# Calnexin interaction partners in human HEK293T cells by crosslinking and ALFA-tag pull-down

Calnexin is an abundant lectin chaperone of the endoplasmic reticulum membrane. It binds newly made glycoproteins through their trimmed sugar chains, and the study proposes that its single transmembrane segment also recognises membrane-protein clients. HEK293T cells lacking calnexin were given ALFA-tagged calnexin or an empty vector. Proteins were crosslinked in cells with the membrane-permeable reagent DSSO and then purified on anti-ALFA beads.

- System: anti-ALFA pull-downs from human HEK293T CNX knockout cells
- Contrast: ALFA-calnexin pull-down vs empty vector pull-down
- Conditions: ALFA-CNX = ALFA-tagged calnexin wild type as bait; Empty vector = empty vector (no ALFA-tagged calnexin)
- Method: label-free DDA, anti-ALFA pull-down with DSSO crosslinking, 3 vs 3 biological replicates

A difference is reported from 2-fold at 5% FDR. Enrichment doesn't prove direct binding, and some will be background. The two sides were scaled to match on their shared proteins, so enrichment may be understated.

Of 802 proteins compared, 94 were enriched.

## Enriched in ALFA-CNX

| gene | accession | description | fold change | consistent replicates |
| --- | --- | --- | --- | --- |
| CANX | P27824 | Calnexin | 370× | 3/3 |
| PDIA3 | P30101 | Protein disulfide-isomerase A3 | 160× | 3/3 |
| RPN1 | P04843 | Dolichyl-diphosphooligosaccharide--protein glycosyltransferase subunit 1 | 150× | 3/3 |
| TMPO | P42167 | Lamina-associated polypeptide 2, isoforms beta/gamma | 8.5× | 2/2 |

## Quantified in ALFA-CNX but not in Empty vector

| gene | accession | protein | replicates detected |
| --- | --- | --- | --- |
| ATP6AP1 | Q15904 | V-type proton ATPase subunit S1 | 3/3 |
| RPN2 | P04844 | Dolichyl-diphosphooligosaccharide--protein glycosyltransferase subunit 2 | 3/3 |
| DDOST | P39656 | Dolichyl-diphosphooligosaccharide--protein glycosyltransferase 48 kDa subunit | 3/3 |
| BSG | P35613 | Basigin | 3/3 |
| TMX1 | Q9H3N1 | Thioredoxin-related transmembrane protein 1 | 3/3 |
| PPT1 | P50897 | Palmitoyl-protein thioesterase 1 | 3/3 |
| FUCA2 | Q9BTY2 | Plasma alpha-L-fucosidase | 3/3 |
| MAGT1 | Q9H0U3 | Dolichyl-diphosphooligosaccharide--protein glycosyltransferase subunit MAGT1 | 3/3 |
| STT3B | Q8TCJ2 | Dolichyl-diphosphooligosaccharide--protein glycosyltransferase subunit STT3B | 3/3 |
| STT3A | P46977 | Dolichyl-diphosphooligosaccharide--protein glycosyltransferase subunit STT3A | 3/3 |
| HM13 | Q8TCT9 | Signal peptide peptidase | 3/3 |
| GANAB | Q14697 | Neutral alpha-glucosidase AB | 3/3 |
| CD320 | Q9NPF0 | CD320 antigen | 3/3 |
| GBA1 | P04062 | Lysosomal acid glucosylceramidase | 3/3 |
| ITGB1 | P05556 | Integrin beta-1 | 3/3 |
| TMEM259 | Q4ZIN3 | Membralin | 3/3 |
| COPB2 | P35606 | Coatomer subunit beta' | 3/3 |
| SPCS2 | Q15005 | Signal peptidase complex subunit 2 | 3/3 |
| COPG2 | Q9UBF2 | Coatomer subunit gamma-2 | 3/3 |
| SNRPD3 | P62318 | Small nuclear ribonucleoprotein Sm D3 | 3/3 |
| GLA | P06280 | Alpha-galactosidase A | 3/3 |
| ERP29 | P30040 | Endoplasmic reticulum resident protein 29 | 3/3 |
| SLC38A2 | Q96QD8 | Sodium-coupled neutral amino acid symporter 2 | 3/3 |
| ERLIN2 | O94905 | Erlin-2 | 3/3 |
| MTCH1 | Q9NZJ7 | Mitochondrial carrier homolog 1 | 3/3 |
| ATP6AP2 | O75787 | Renin receptor | 3/3 |
| RCN1 | Q15293 | Reticulocalbin-1 | 3/3 |
| COPG1 | Q9Y678 | Coatomer subunit gamma-1 | 3/3 |
| NCSTN | Q92542 | Nicastrin | 3/3 |
| CLPTM1 | O96005 | Putative lipid scramblase CLPTM1 | 3/3 |
| ATP5PD | O75947 | ATP synthase peripheral stalk subunit d, mitochondrial | 3/3 |
| TMEM30A | Q9NV96 | Cell cycle control protein 50A | 3/3 |
| HS6ST2 | Q96MM7 | Heparan-sulfate 6-O-sulfotransferase 2 | 3/3 |
| SLC3A2 | P08195 | Amino acid transporter heavy chain SLC3A2 | 3/3 |
| MTCH2 | Q9Y6C9 | Mitochondrial carrier homolog 2 | 3/3 |
| COPE | O14579 | Coatomer subunit epsilon | 3/3 |
| CDH2 | P19022 | Cadherin-2 | 3/3 |
| UFD1 | Q92890 | Ubiquitin recognition factor in ER-associated degradation protein 1 | 3/3 |
| HMOX2 | P30519 | Heme oxygenase 2 | 3/3 |
| GUSB | P08236 | Beta-glucuronidase | 3/3 |
| CYP51A1 | Q16850 | Lanosterol 14-alpha demethylase | 3/3 |
| TBL2 | Q9Y4P3 | Transducin beta-like protein 2 | 3/3 |
| CPD | O75976 | Carboxypeptidase D | 3/3 |
| DNAJC11 | Q9NVH1 | DnaJ homolog subfamily C member 11 | 3/3 |
| SUMF2 | Q8NBJ7 | Inactive C-alpha-formylglycine-generating enzyme 2 | 3/3 |
| CERS2 | Q96G23 | Ceramide synthase 2 | 3/3 |
| SRPRA | P08240 | Signal recognition particle receptor subunit alpha | 3/3 |
| EMC2 | Q15006 | ER membrane protein complex subunit 2 | 3/3 |
| SURF4 | O15260 | Surfeit locus protein 4 | 3/3 |
| NAGLU | P54802 | Alpha-N-acetylglucosaminidase | 3/3 |
| NACA | E9PAV3 | Nascent polypeptide-associated complex subunit alpha, muscle-specific form | 3/3 |
| B3GAT3 | O94766 | Galactosylgalactosylxylosylprotein 3-beta-glucuronosyltransferase 3 | 3/3 |
| DNAJB11 | Q9UBS4 | DnaJ homolog subfamily B member 11 | 3/3 |
| UBXN1 | Q04323 | UBX domain-containing protein 1 | 3/3 |
| LAMP1 | P11279 | Lysosome-associated membrane glycoprotein 1 | 3/3 |
| GNS | P15586 | N-acetylglucosamine-6-sulfatase | 3/3 |
| PREB | Q9HCU5 | Guanine nucleotide-exchange factor SEC12 | 3/3 |
| SGTA | O43765 | Small glutamine-rich tetratricopeptide repeat-containing protein alpha | 3/3 |
| PLD3 | Q8IV08 | 5'-3' exonuclease PLD3 | 3/3 |
| PRKCSH | P14314 | Glucosidase 2 subunit beta | 3/3 |
| NAGA | P17050 | Alpha-N-acetylgalactosaminidase | 3/3 |
| GGH | Q92820 | Gamma-glutamyl hydrolase | 3/3 |
| HYOU1 | Q9Y4L1 | Hypoxia up-regulated protein 1 | 3/3 |
| PTPN1 | P18031 | Tyrosine-protein phosphatase non-receptor type 1 | 3/3 |
| DNAJC10 | Q8IXB1 | DnaJ homolog subfamily C member 10 | 3/3 |
| LRIG2 | O94898 | Leucine-rich repeats and immunoglobulin-like domains protein 2 | 3/3 |
| AMFR | Q9UKV5 | E3 ubiquitin-protein ligase AMFR | 3/3 |
| PRCP | P42785 | Lysosomal Pro-X carboxypeptidase | 3/3 |
| UBXN4 | Q92575 | UBX domain-containing protein 4 | 3/3 |
| TFRC | P02786 | Transferrin receptor protein 1 | 3/3 |
| NUP210 | Q8TEM1 | Nuclear pore membrane glycoprotein 210 | 3/3 |
| PIGS | Q96S52 | GPI-anchor transamidase component PIGS | 3/3 |
| CTSD | P07339 | Cathepsin D | 3/3 |
| TMED9 | Q9BVK6 | Transmembrane emp24 domain-containing protein 9 | 3/3 |
| TCTN3 | Q6NUS6 | Tectonic-3 | 3/3 |
| CDKAL1 | Q5VV42 | Threonylcarbamoyladenosine tRNA methylthiotransferase | 3/3 |
| ALG1 | Q9BT22 | Chitobiosyldiphosphodolichol beta-mannosyltransferase | 3/3 |
| SORT1 | Q99523 | Sortilin | 3/3 |
| SEC63 | Q9UGP8 | Translocation protein SEC63 homolog | 3/3 |
| ADAM10 | O14672 | Disintegrin and metalloproteinase domain-containing protein 10 | 3/3 |
| LPGAT1 | Q92604 | Acyl-CoA:lysophosphatidylglycerol acyltransferase 1 | 3/3 |
| EMC7 | Q9NPA0 | Endoplasmic reticulum membrane protein complex subunit 7 | 3/3 |
| GLT8D1 | Q68CQ7 | Glycosyltransferase 8 domain-containing protein 1 | 3/3 |
| TOMM70 | O94826 | Mitochondrial import receptor subunit TOM70 | 3/3 |
| ST13/ST13P5 | P50502 | Hsc70-interacting protein | 3/3 |
| TTC13 | Q8NBP0 | Tetratricopeptide repeat protein 13 | 3/3 |
| ADAM17 | P78536 | Disintegrin and metalloproteinase domain-containing protein 17 | 3/3 |
| POLE3 | Q9NRF9 | DNA polymerase epsilon subunit 3 | 3/3 |
| NDUFS2 | O75306 | NADH dehydrogenase [ubiquinone] iron-sulfur protein 2, mitochondrial | 3/3 |
| KTN1 | Q86UP2 | Kinectin | 3/3 |

Besides calnexin itself, the strongest partners are the calnexin-cycle machinery, namely the oxidoreductase ERp57 (PDIA3) and glucosidase II (GANAB), together with many subunits of the N-glycosylating oligosaccharyltransferase complex (RPN1, RPN2, DDOST, STT3A, STT3B, MAGT1). Several glycosylated membrane and lysosomal proteins such as basigin, ATP6AP1 and PPT1 also co-purify. Because of the crosslinking, the list includes close neighbours as well as direct clients, and proteins marked as found only with calnexin were simply not detected in the control pull-down.